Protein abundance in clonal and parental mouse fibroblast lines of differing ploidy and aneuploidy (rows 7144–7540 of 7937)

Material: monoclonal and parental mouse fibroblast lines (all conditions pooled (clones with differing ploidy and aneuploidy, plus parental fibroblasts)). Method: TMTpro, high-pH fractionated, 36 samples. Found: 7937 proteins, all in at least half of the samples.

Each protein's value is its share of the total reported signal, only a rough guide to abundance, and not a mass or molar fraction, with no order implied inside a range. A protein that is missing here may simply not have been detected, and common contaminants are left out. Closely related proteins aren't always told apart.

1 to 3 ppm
submitted name: RIKEN cDNA 2310009B15 gene (2310009B15Rik) [A0A0A6YWI4]; Phospholipid-transporting ATPase ABCA3 (Abca3) [Q8R420]; ABC-type organic anion transporter ABCA8A (Abca8a) [Q8K442]; 1-acylglycerol-3-phosphate O-acyltransferase ABHD5 (Abhd5) [Q9DBL9]; Arf-GAP with coiled-coil, ANK repeat and PH domain-containing protein (Acap3) [Q3UH98]; Actin, alpha skeletal muscle (Acta1) [P68134]; Disintegrin and metalloproteinase domain-containing protein 12 (Adam12) [Q61824]; Disintegrin and metalloproteinase domain-containing protein 19 (Adam19) [Q3UHT3]; A disintegrin and metalloproteinase with thrombospondin motifs 12 (Adamts12) [Q811B3]; Adenylate cyclase type 9 (Adcy9) [P51830]; Adhesion G protein-coupled receptor E1 (Adgre1) [Q61549]; submitted name: Adiponectin b (Adib) [A0A3B0INZ4]; Adiponectin receptor protein 1 (Adipor1) [Q3TI02]; AF4/FMR2 family member 4 (Aff4) [Q9ESC8]; AFG1-like ATPase (Afg1l) [Q3V384]; Allograft inflammatory factor 1 (Aif1) [Q4FJL9].
AFG2-interacting ribosome maturation factor (Airim) [Q499E6]; AMMECR1 domain-containing protein (Ammecr1l) [Q3V0N3]; Anaphase-promoting complex subunit 13 (Anapc13) [Q8R034]; Anaphase-promoting complex subunit 16 (Anapc16) [Q9CPV2]; Ankyrin repeat domain-containing protein 16 (Ankrd16) [A2AS55]; submitted name: Adaptor-related protein 5 complex, sigma 1 subunit (Ap5s1) [A2ANC6]; submitted name: Rho GTPase activating protein 45 (Arhgap45) [G3X9Q3]; Histone chaperone ASF1B (Asf1b) [Q9DAP7]; ATPase family AAA domain-containing protein 5 (Atad5) [Q4QY64]; submitted name: Activating transcription factor 6 beta (Atf6b) [G3UX19]; Cysteine protease (Atg4c) [Q3UYA5]; Serine/threonine-protein kinase ATR (Atr) [A0A1L1SSL9]; Aurora kinase B (Aurkb) [O70126]; Bromo adjacent homology domain-containing 1 protein (Bahd1) [Q497V6]; Ubiquitin carboxyl-terminal hydrolase BAP1 (Bap1) [Q99PU7]; submitted name: Bromodomain adjacent to zinc finger domain, 2A (Baz2a) [A0A1W2P6X9].
Bromodomain adjacent to zinc finger domain protein 2B (Baz2b) [A2AUY4]; BBSome complex member BBS2 (Bbs2) [Q9CWF6]; Bardet-Biedl syndrome 7 protein homolog (Bbs7) [B1ATV5]; Breast cancer anti-estrogen resistance protein 3 homolog (Bcar3) [Q9QZK2]; B-cell CLL/lymphoma 9 protein (Bcl9) [Q9D219]; submitted name: BICD cargo adaptor 1 (Bicd1) [B2KG46]; Baculoviral IAP repeat-containing protein 5 (Birc5) [O70201]; BLOC-1-related complex subunit 8 (Borcs8) [Q9D6Y4]; C2 domain-containing protein 2 (C2cd2) [E9Q3C1]; Calcium/calmodulin-dependent protein kinase type 1D (Camk1d) [Q8BW96]; Calcium/calmodulin-dependent protein kinase kinase 1 (Camkk1) [Q8VBY2]; Adenylyl cyclase-associated protein 2 (Cap2) [Q9CYT6]; Calpain-5 (Capn5) [O08688]; Chromobox protein homolog 2 (Cbx2) [P30658]; E3 SUMO-protein ligase CBX4 (Cbx4) [O55187]; submitted name: Coiled-coil domain containing 191 (Ccdc191) [J3QQ27].
submitted name: Coiled-coil domain containing 28A (Ccdc28a) [Q8CEI3]; Centrosomal protein CCDC61 (Ccdc61) [Q3UJV1]; submitted name: Coiled-coil domain containing 85C (Ccdc85c) [A0A217FL83]; Coiled-coil alpha-helical rod protein 1 (Cchcr1) [G3UWS7]; Cyclin-L2 (Ccnl2) [Q9JJA7]; Cyclin-like domain-containing protein (Ccnt2) [Q3U832]; T-complex protein 1 subunit zeta-2 (Cct6b) [Q61390]; CD180 antigen (Cd180) [Q62192]; submitted name: Cd80 protein (Cd80) [Q3U4B5]; submitted name: CD84 antigen (Cd84) [A0A0R4J0K5]; Cytidine deaminase (Cda) [P56389]; Cyclin-dependent kinase 20 (Cdk20) [Q9JHU3]; Mitochondrial tRNA methylthiotransferase CDK5RAP1 (Cdk5rap1) [Q8BTW8]; Cyclin-dependent kinase 8 (Cdk8) [Q8R3L8]; submitted name: Uncharacterized protein (Cdkn2b) [Q3UNM8]; Centrosomal protein of 162 kDa (Cep162) [B9EKT8].
Putative glutathione-specific gamma-glutamylcyclotransferase 2 (Chac2) [Q9CQG1]; Chromodomain-helicase-DNA-binding protein 6 (Chd6) [A3KFM7]; submitted name: 2810452K22Rik protein (Cinp) [Q8VDH2]; Corepressor interacting with RBPJ 1 (Cir1) [Q9DA19]; C-type lectin domain family 11 member A (Clec11a) [O88200]; C-type lectin domain family 1 member A (Clec1a) [Q8BWY2]; Polyribonucleotide 5'-hydroxyl-kinase Clp1 (Clp1) [Q99LI9]; Claspin (Clspn) [Q80YR7]; Metal transporter CNNM2 (Cnnm2) [Q3TWN3]; Centrobin (Cntrob) [Q8CB62]; Atypical kinase COQ8A, mitochondrial (Coq8a) [Q60936]; Complexin-2 (Cplx2) [P84086]; submitted name: CRADD (Cradd) [Q549T4]; Cysteine-rich motor neuron 1 protein (Crim1) [Q9JLL0]; Protein CTLA-2-beta (Ctla2b) [P12400]; Fractalkine (Cx3cl1) [O35188].
Cytochrome b-245 heavy chain (Cybb) [Q3U4P0]; submitted name: Uncharacterized protein (Cyp2j5) [Q3TNC5]; submitted name: MFLJ00017 protein (Cyth4) [Q571J1]; submitted name: Cytohesin-1 (CYTOHESIN-1) [Q9ESS4]; submitted name: MHC (D2YW38); submitted name: D5Ertd579e protein (D5Ertd579e) [B9EKS3]; Discoidin, CUB and LCCL domain-containing protein 2 (Dcbld2) [Q91ZV3]; receptor protein-tyrosine kinase (Ddr1) [O35407]; DENN domain-containing protein 11 (Dennd11) [Q3UHG7]; submitted name: DEAH (Asp-Glu-Ala-His) box polypeptide 34 (Dhx34) [A0A0R4J217]; Divergent protein kinase domain 1B (Dipk1b) [Q99ML4]; Protein dispatched homolog 1 (Disp1) [Q3TDN0]; Dystrophin (Dmd) [P11531]; submitted name: Dynein, axonemal, heavy chain 9 (Dnah9) [B1AR51]; DnaJ homolog subfamily C member 16 (Dnajc16) [Q80TN4]; submitted name: DOP1 leucine zipper like protein A (Dop1a) [H7BWZ9].
Dual specificity protein phosphatase 7 (Dusp7) [Q91Z46]; Augurin (Ecrg4) [Q99LS0]; alpha-1,2-Mannosidase (Edem1) [Q6ZQG3]; Eukaryotic initiation factor 4A-III (Eif4a3l2) [A0A0N4SVP8]; submitted name: Ell2 protein (Ell2) [B9EKX8]; Enhancer of polycomb homolog 1 (Epc1) [Q8C9X6]; ethanolamine kinase (Etnk1) [Q8BZY0]; Protein eva-1 homolog B (Eva1b) [Q8K2Y3]; Protein EVI2B (Evi2b) [Q8VD58]; Exocyst complex component (Exoc6) [A0A5F8MP92]; Envelope protein (F630007L15Rik) [Q3U4K5]; Serine protease FAM111A (Fam111a) [Q3UQF7]; Protein FAM117B (Fam117b) [Q3U3E2]; Extracellular serine/threonine protein kinase FAM20C (Fam20c) [Q5MJS3]; submitted name: Family with sequence similarity 98, member C (Fam98c) [E9PYD1]; Fibulin-7 (Fbln7) [Q501P1].
submitted name: F-box and leucine-rich repeat protein 18 (Fbxl18) [E9PYR1]; F-box only protein 7 (Fbxo7) [Q3U7U3]; submitted name: F-box and WD-40 domain protein 9 (Fbxw9) [F8VPX2]; submitted name: Fc receptor, IgG, low affinity IIb (Fcgr2b) [A0A0B4J1G1]; L-fucose kinase (Fcsk) [Q7TMC8]; FGGY carbohydrate kinase domain-containing protein (Fggy) [A2AJL3]; Tyrosine-protein kinase Fgr (Fgr) [P14234]; FHF complex subunit HOOK-interacting protein 2B (Fhip2b) [Q80YR2]; peptidylprolyl isomerase (Fkbp1b) [A9E3L2]; Flavin-containing monooxygenase 5 (Fmo5) [P97872]; Forkhead box protein K2 (Foxk2) [Q3UCQ1]; FAD-dependent oxidoreductase domain-containing protein 2 (Foxred2) [Q3USW5]; submitted name: FYN binding protein (Fyb1) [B2RUR0]; GDP-D-glucose phosphorylase 1 (Gdpgp1) [Q3TLS3]; Zinc finger protein GLI2 (Gli2) [Q0VGT2]; N(6)-L-threonylcarbamoyladenine synthase (Gm28778) [A0A087WSK7].
submitted name: Predicted gene 45140 (Gm45140) [A0A0N4SW17]; GMP reductase 1 (Gmpr) [Q9DCZ1]; submitted name: MKIAA1645 protein (Gnb1l) [Q69ZD9]; Glycerol-3-phosphate acyltransferase 3 (Gpat3) [Q8C0N2]; Vasculin-like protein 1 (Gpbp1l1) [Q6NZP2]; Glutathione peroxidase 3 (Gpx3) [P46412]; submitted name: Growth factor receptor bound protein 14 (Grb14) [A2ASX2]; Glutathione S-transferase A1 (Gsta1) [P13745]; GTP-binding protein 8 (Gtpbp8) [Q9CY28]; G2 and S phase-expressed protein 1 (Gtse1) [Q8R080]; Class II histocompatibility antigen, M beta 1 chain (H2-DMb1) [P35737]; Histone H2A/H2B/H3 domain-containing protein (H2bc22) [Q8C622]; Hyaluronan synthase 2 (Has2) [P70312]; Protein HEXIM2 (Hexim2) [Q3TVI4]; HHIP-like protein 1 (Hhipl1) [Q14DK5]; Protein HID1 (Hid1) [Q8R1F6].
Hypoxia-inducible factor 1-alpha inhibitor (Hif1an) [Q8BLR9]; submitted name: Hnrnpa1l2 protein (Hnrnpa1l2) [B7ZWG9]; Homeobox protein Hox-C10 (Hoxc10) [P31257]; Non-homologous end joining factor IFFO1 (Iffo1) [Q8BXL9]; submitted name: AI607873 protein (Ifi207) [B2RWU7]; submitted name: Interferon induced protein with tetratricpeptide repeats 1B like 1 (Ifit1bl1) [D3Z6F0]; submitted name: Interferon-induced protein with tetratricopeptide repeats 3B (Ifit3b) [E9PV48]; Intraflagellar transport protein 46 homolog (Ift46) [A0A5F8MPR6]; Interleukin-18 (Il18) [K3W4N2]; submitted name: IQ motif containing GTPase activating protein 2 (Iqgap2) [B9EKK3]; submitted name: Interferon regulatory factor 9 (Irf9) [E9PZJ2]; Integrin beta-like protein 1 (Itgbl1) [Q8VDV0]; Jun dimerization protein 2 (Jdp2) [P97875]; submitted name: Mitogen-activated protein kinase 8 interacting protein 3 (K3W4S4); KN motif and ankyrin repeat domain-containing protein 4 (Kank4) [Q6P9J5]; KAT8 regulatory NSL complex subunit 1 (Kansl1) [Q80TG1].
Cysteine-rich protein 2-binding protein (Kat14) [Q8CID0]; histone acetyltransferase (Kat6b) [A0A5F8MQ39]; Katanin p60 ATPase-containing subunit A-like 1 (Katnal1) [Q8K0T4]; Lysine-specific demethylase 4C (Kdm4c) [Q8VCD7]; submitted name: Kif14 protein (Kif14) [B2RY84]; submitted name: Kinesin family member 1A (Kif1a) [A0A087WQE8]; Kinesin-like protein KIF20B (Kif20b) [Q80WE4]; Kinesin-like protein KIF22 (Kif22) [Q3V300]; Kinesin-like protein (Kif3c) [Q571A6]; submitted name: Kruppel-like factor 16 (Klf16) [B2RPU7]; submitted name: Basic Kruppel-like transcription factor (Klf3) [Q545J5]; Histone-lysine N-methyltransferase (Kmt2b) [F8WJ40]; submitted name: Kaptin (Kptn) [G3X8R1]; HMG box domain-containing protein (Lef1) [Q3TYB0]; Leukocyte receptor cluster member 1 homolog (Leng1) [Q9DB98]; DNA ligase 4 (Lig4) [Q8BTF7].
submitted name: LIM and calponin homology domains 1 (Limch1) [A0A571BG24]; Serine/threonine-protein kinase LMTK2 (Lmtk2) [Q3TYD6]; Leucine-rich repeats and immunoglobulin-like domains protein 2 (Lrig2) [Q52KR2]; submitted name: Low density lipoprotein-related protein 1B (Lrp1b) [A2API5]; Volume-regulated anion channel subunit LRRC8D (Lrrc8d) [Q8BGR2]; Leucine-rich repeat serine/threonine-protein kinase 1 (Lrrk1) [Q3UHC2]; Leucine-rich repeat and WD repeat-containing protein 1 (LRWD1) [Q8BUI3]; LysM and putative peptidoglycan-binding domain-containing protein 2 (Lysmd2) [G3X915]; N6-Methyl-AMP deaminase (Mapda) [Q80SY6]; Stress-activated protein kinase JNK (Mapk10) [E9QN59]; E3 ubiquitin-protein ligase MARCHF6 (Marchf6) [Q6ZQ89]; Serine/threonine-protein kinase greatwall (Mastl) [Q8C0P0]; Malignant T-cell-amplified sequence 2 (Mcts2) [Q9CQ21]; MyoD family inhibitor domain-containing protein (Mdfic) [Q8BX65]; Mediator of RNA polymerase II transcription subunit 18 (Med18) [Q9CZ82]; Mediator of RNA polymerase II transcription subunit 7 (Med7) [Q9CZB6].
submitted name: Mex3 RNA binding family member D (Mex3d) [D3YTR3]; Microfibrillar-associated protein 5 (Mfap5) [Q9QZJ6]; submitted name: Major facilitator superfamily domain containing 8 (Mfsd8) [F6R8A9]; Serine aminopeptidase S33 domain-containing protein (Mgll) [Q3UFX6]; submitted name: Mid1ip1 protein (Mid1ip1) [Q4FK31]; Eukaryotic translation initiation factor 4H (mKIAA0038) [Q80U88]; Kinesin-like protein (mKIAA0531) [Q8CHF1]; Protein AF-10 (Mllt10) [O54826]; submitted name: MAX-like protein X (Mlx) [A2BFB0]; Vacuolar fusion protein MON1 homolog B (Mon1b) [Q8BMQ8]; Metallophosphoesterase 1 (Mppe1) [Q80XL7]; Myelin protein zero-like protein 1 (Mpzl1) [Q3TEW6]; Major histocompatibility complex class I-related protein 1 (Mr1) [Q8HWB0]; Magnesium transporter MRS2 homolog, mitochondrial (Mrs2) [Q5NCE8]; RNA-binding protein Musashi homolog 1 (Msi1) [Q61474]; Microtubule cross-linking factor 1 (Mtcl1) [Q3UHU5].
submitted name: Mitochondrial ribosome associated GTPase 2 (Mtg2) [A2AFK4]; Phosphatidylinositol-3,5-bisphosphate 3-phosphatase (Mtmr1) [I7HJQ9]; Phosphatidylinositol-3,5-bisphosphate 3-phosphatase MTMR4 (Mtmr4) [Q91XS1]; Metaxin (Mtx3) [D3YTP3]; submitted name: Myosin, heavy chain 15 (Myh15) [E9Q264]; Condensin-2 complex subunit H2 (Ncaph2) [Q8BSP2]; Neutrophil cytosol factor 2 (Ncf2) [O70145]; Nuclear receptor coactivator 7 (Ncoa7) [Q6DFV7]; Neurofilament medium polypeptide (Nefm) [A0A0R4J036]; non-specific serine/threonine protein kinase (Nek4) [Q6GTE9]; Neugrin (Ngrn) [Q99KS2]; Magnesium transporter NIPA1 (Nipa1) [Q8BHK1]; NACHT, LRR and PYD domains-containing protein 3 (Nlrp3) [Q8R4B8]; Nicotinamide/nicotinic acid mononucleotide adenylyltransferase 3 (Nmnat3) [Q99JR6]; Neurogenic locus notch homolog protein 3 (Notch3) [Q61982]; GATOR complex protein NPRL3 (Nprl3) [Q8BXG6].
Protein NYNRIN (Nynrin) [Q5DTZ0]; P2R1A-PPP2R2A-interacting phosphatase regulator 1 (Pabir1) [Q9DB52]; PACRG-like protein (Pacrgl) [Q9D3X5]; PAXIP1-associated glutamate-rich protein 1A (Pagr1a) [Q99L02]; Paralemmin-3 (Palm3) [A2TJV2]; Inactive serine protease PAMR1 (Pamr1) [Q8BU25]; POZ (BTB) and AT hook-containing zinc finger 1 (Patz1) [Q5NBY9]; Protein-L-isoaspartate O-methyltransferase domain-containing protein 1 (Pcmtd1) [P59913]; Purkinje cell protein 4-like protein 1 (Pcp4l1) [Q6W8Q3]; PDZ domain-containing protein 4 (Pdzd4) [Q9QY39]; Plasmanylethanolamine desaturase 1 (Peds1) [Q99LQ7]; Peroxisomal membrane protein PEX13 (Pex13) [Q9D0K1]; Peroxisome biogenesis factor 2 (Pex2) [Q3UJB7]; 6-phosphofructo-2-kinase/fructose-2,6-bisphosphatase 2 (Pfkfb2) [A0A087WRM7]; Sesquipedalian (Pheta2) [A0A0R4J1Z2]; submitted name: Phf20 protein (Phf20) [Q6PAR7].
Histone lysine demethylase PHF8 (Phf8) [Q80TJ7]; PH domain leucine-rich repeat-containing protein phosphatase 1 (Phlpp1) [Q8CHE4]; E3 SUMO-protein ligase PIAS2 (Pias2) [Q8C5D8]; Phosphoinositide-3-kinase-interacting protein 1 (Pik3ip1) [Q7TMJ8]; Protein PIMREG (Pimreg) [Q8BFY7]; Pleckstrin homology domain-containing family A member 1 (Plekha1) [Q8BUL6]; Pleckstrin homology domain-containing family J member 1 (Plekhj1) [Q9D240]; Serine/threonine-protein kinase PLK (Plk1) [Q3TPZ2]; submitted name: PMS1 homolog 1, mismatch repair system component (Pms1) [Q8K119]; submitted name: Pol protein (pol) [Q7TQ37]; DNA-directed RNA polymerase III subunit RPC5 C-terminal domain-containing protein (Polr3e) [Q3TWE8]; Ribonuclease P protein subunit p20 (Pop7) [Q9DCH2]; POU domain protein (Pou2f1) [A0A0R4J1Z4]; submitted name: Uncharacterized protein (Ppp1r16a) [Q3TB53]; Inactive tyrosine-protein kinase PRAG1 (Prag1) [Q571I4]; submitted name: Proteoglycan 4 (megakaryocyte stimulating factor, articular superficial zone protein) (Prg4) [E0CZ58].
submitted name: Protein kinase, AMP-activated, gamma 2 non-catalytic subunit (Prkag2) [Q8BIQ9]; Gamma-secretase subunit PEN-2 (Psenen) [Q9CQR7]; Apoptosis-associated speck-like protein containing a CARD (Pycard) [Q9EPB4]; RNA-directed DNA polymerase (Q61706); Protein C3orf33 homolog (Q8BN57); UPF0415 protein C7orf25 homolog (Q91WD4); Uncharacterized protein (Q922F6); Uncharacterized protein C8orf76 homolog (Q9D2X8); Glutamine and serine-rich protein 1 (Qser1) [A0A338P6K9]; Ras-related protein Rab-11A (Rab11a) [P62492]; Cell cycle checkpoint protein RAD17 (Rad17) [Q6NXW6]; DNA repair protein RAD51 homolog 2 (Rad51b) [O35719]; Ran-binding protein 6 (Ranbp6) [Q8BIV3]; Retinoblastoma-like protein 1 (Rbl1) [Q64701]; submitted name: RNA binding motif protein 41 (Rbm41) [A2AG09]; RNA-binding protein 4B (Rbm4b) [Q8VE92].
Arginine-glutamic acid dipeptide repeats protein (Rere) [Q80TZ9]; RAB6A-GEF complex partner protein 2 (Rgp1) [Q8BHT7]; Inactive rhomboid protein 2 (Rhbdf2) [Q80WQ6]; RILP-like protein 2 (Rilpl2) [Q99LE1]; RAB7A-interacting MON1-CCZ1 complex subunit 1 (Rimoc1) [Q8BR90]; Ras and Rab interactor 2 (Rin2) [Q9D684]; Required for meiotic nuclear division protein 1 homolog (Rmnd1) [Q8CI78]; E3 ubiquitin-protein ligase RNF135 (Rnf135) [Q9CWS1]; E3 ubiquitin-protein ligase RNF6 (Rnf6) [Q9DBU5]; Protein rogdi homolog (Rogdi) [Q3TDK6]; Putative RNA polymerase II subunit B1 CTD phosphatase Rpap2 (Rpap2) [Q8VC34]; non-specific serine/threonine protein kinase (Rps6ka1) [Q810V8]; Retrotransposon Gag-like protein 3 (Rtl3) [Q6P1Y1]; RWD domain-containing protein 2B (Rwdd2b) [Q99M03]; submitted name: Senp6 protein (Senp6) [B7ZWN9]; Selenide, water dikinase 2 (Sephs2) [P97364].
Small G protein signaling modulator 3 (Sgsm3) [Q8VCZ6]; submitted name: SH3 and multiple ankyrin repeat domains 2 (Shank2) [D3Z5K8]; non-specific serine/threonine protein kinase (Sik2) [F8VPT7]; Homeobox protein SIX5 (Six5) [P70178]; Proton myo-inositol cotransporter (Slc2a13) [Q3UHK1]; submitted name: Solute carrier family 35, member C1 (Slc35c1) [Q78H73]; Neutral amino acid transporter 9 (Slc38a9) [Q8BGD6]; Zinc transporter ZIP3 (Slc39a3) [A0A452J893]; submitted name: Solute carrier family 7 (cationic amino acid transporter, y+ system), member 2 (Slc7a2) [E9QJY0]; Solute carrier organic anion transporter family member 3A1 (Slco3a1) [Q8R3L5]; SWI/SNF-related matrix-associated actin-dependent regulator of chromatin subfamily A-like protein 1 (Smarcal1) [Q8BJL0]; Nonsense-mediated mRNA decay factor SMG5 (Smg5) [Q6ZPY2]; Small integral membrane protein 19 (Smim19) [E9PUT6]; Protein smoothened (Smo) [Q4VBD5]; Single-strand selective monofunctional uracil DNA glycosylase (Smug1) [Q6P5C5]; non-specific serine/threonine protein kinase (Snrk) [B9EK90].
submitted name: Sorting nexin 25 (Snx25) [E9Q1K0]; Speckle-type POZ protein (Spop) [Q9DBZ2]; submitted name: Secreted phosphoprotein 1 (Spp1) [F8WIP8]; Signal peptide peptidase-like 2B (Sppl2b) [Q3TD49]; Sprouty-related, EVH1 domain-containing protein 1 (Spred1) [Q924S8]; Serum response factor (Srf) [Q9JM73]; Protein phosphatase Slingshot homolog 1 (Ssh1) [Q76I79]; Suppressor of tumorigenicity 7 protein-like (St7l) [Q8K4P7]; submitted name: FELE-1 (Stab1) [E5RKB6]; Cohesin subunit SA-3 (Stag3) [O70576]; submitted name: START domain containing 7 (Stard7) [F7BBA2]; Metalloreductase STEAP4 (Steap4) [Q923B6]; Serine/threonine-protein kinase 4 (Stk4) [Q9JI11]; SURP and G-patch domain-containing protein 2 (Sugp2) [Q8CH09]; submitted name: SPT20 SAGA complex component (Supt20) [A0A0G2JGY6]; Histone-lysine N-methyltransferase (Suv39h1) [A2AC19].
Synaptotagmin-like protein 4 (Sytl4) [Q9R0Q1]; TGF-beta-activated kinase 1 and MAP3K7-binding protein 3 (Tab3) [Q571K4]; Transcription initiation factor TFIID subunit 3 (Taf3) [Q5HZG4]; Transcription initiation factor TFIID subunit 4B (Taf4b) [G5E8Z2]; Transcription initiation factor TFIID subunit 8 (Taf8) [Q9EQH4]; Protein broad-minded (Tbc1d32) [Q3URV1]; TBC1 domain family member 7 (Tbc1d7) [Q9D0K0]; Transforming growth factor beta regulator 1 (Tbrg1) [Q3UB74]; submitted name: T-complex expressed 7 (Tce7) [Q6RUT5]; Transcription elongation factor A protein-like 5 (Tceal5) [Q8CCT4]; Transcription factor 12 (Tcf12) [Q61286]; Trichoplein keratin filament-binding protein (Tchp) [Q3TVW5]; CST complex subunit TEN1 (Ten1) [Q9D7K2]; Transforming growth factor beta (Tgfb2) [A0A0A6YXU9]; Threonine synthase-like 1 (Thnsl1) [Q8BH55]; submitted name: Thrombospondin, type I, domain containing 7A (Thsd7a) [E9PWD2].
TIMELESS-interacting protein (Tipin) [Q91WA1]; TLC domain-containing protein 2 (Tlcd2) [Q8VC26]; submitted name: Mutant TLR6 (Tlr6) [Q0PM14]; Transmembrane protein 120B (Tmem120b) [Q3TA38]; Transmembrane protein 135 (Tmem135) [Q9CYV5]; Transmembrane protein 192 (Tmem192) [Q9CXT7]; Transmembrane protein 222 (Tmem222) [Q8BVA2]; Transmembrane protein 256 (Tmem256) [Q5F285]; Transmembrane protein 26 (Tmem26) [Q3UP23]; DGAT1/2-independent enzyme synthesizing storage lipids (Tmem68) [Q9D850]; Thiamine pyrophosphokinase 1 (Tpk1) [Q9R0M5]; Taperin (Tprn) [A2AI08]; TNF receptor-associated factor 3 (Traf3) [Q60803]; TNF receptor-associated factor (Traf5) [Q3UMS9]; TNF receptor-associated factor 6 (Traf6) [P70196]; submitted name: Trafficking protein, kinesin binding 1 (Trak1) [A0A5F8MPD8].
Trafficking protein particle complex subunit 14 (Trappc14) [Q3UTZ3]; submitted name: RIKEN cDNA 0610009B22 gene (Trappc2b) [Q8R3W2]; tRNA (cytosine(38)-C(5))-methyltransferase (Trdmt1) [Q5I0V6]; E3 ubiquitin-protein ligase TRIM34B (Trim34b) [K7N6K2]; Tripartite motif-containing protein 44 (Trim44) [Q9QXA7]; tRNA (adenine(58)-N(1))-methyltransferase catalytic subunit TRMT61A (Trmt61a) [Q80XC2]; Cellular tumor antigen p53 (Trp53) [Q91XH8]; Uncharacterized protein (Trp53bp1) [Q3UG49]; Pseudouridylate synthase TRUB2, mitochondrial (Trub2) [Q91WG3]; Testis-specific Y-encoded-like protein 4 (Tspyl4) [Q8BZJ5]; Tetratricopeptide repeat protein 9A (Ttc9) [Q3V038]; submitted name: TELO2 interacting protein 2 (Tti2) [A0A1B0GSJ1]; Tubulin beta-4A chain (Tubb4a) [Q9D6F9]; Gamma-tubulin complex component 5 (Tubgcp5) [Q8BKN5]; Golgi apparatus membrane protein TVP23 homolog B (Tvp23b) [Q9D8T4]; Ubiquitin-like modifier-activating enzyme 7 (Uba7) [Q9DBK7].
UBX domain-containing protein 2A (Ubxn2a) [Q99KJ0]; Serine/threonine-protein kinase (Ulk2) [Q3UG39]; Uracil-DNA glycosylase (Ung) [Q791V7]; Putative E3 ubiquitin-protein ligase UNKL (Unkl) [Q5FWH2]; Uroporphyrinogen-III synthase (Uros) [P51163]; Ubiquitin carboxyl-terminal hydrolase 46 (Usp46) [P62069]; Transcription cofactor vestigial-like protein 4 (Vgll4) [Q3TQI9]; Very low-density lipoprotein receptor (Vldlr) [P98156]; Pantetheinase (Vnn1) [Q9Z0K8]; Wilms tumor protein 1-interacting protein (Wtip) [Q7TQJ8]; Probable splicing factor YJU2B (Yju2b) [Q9D516]; submitted name: Zinc finger and BTB domain containing 21 (Zbtb21) [E9Q444]; submitted name: Zinc finger protein 651 (Zbtb47) [E9PZ11]; AN1-type zinc finger protein 5 (Zfand5) [O88878]; Zinc finger protein 292 (Zfp292) [Q9Z2U2]; submitted name: Zinc finger protein 407 (Zfp407) [G3UVV3].
Zinc finger protein 57 (Zfp57) [Q8C6P8]; submitted name: Zinc finger protein 644 (Zfp644) [E9QA22]; Zinc finger protein 84 (Zfp84) [Q3TYR1]; submitted name: MKIAA3006 protein (Zfp871) [Q80T67]; Zinc fingers and homeoboxes protein 1 (Zhx1) [Q5DTL2]; Zinc finger protein 219 (Znf219) [Q6IQX8]; Zinc finger protein 263 (Znf263) [Q8CF60]; Zinc finger protein 354C (Znf354c) [Q571J5]; Zinc finger protein 511 (Znf511) [Q6P0X2]; Zinc finger protein 536 (Znf536) [Q8K083]; Zinc finger protein 609 (Znf609) [Q8BZ47]; Zinc finger protein 771 (Znf771) [Q8BJ90]; Zinc finger HIT domain-containing protein 3 (Znhit3) [Q9CQK1].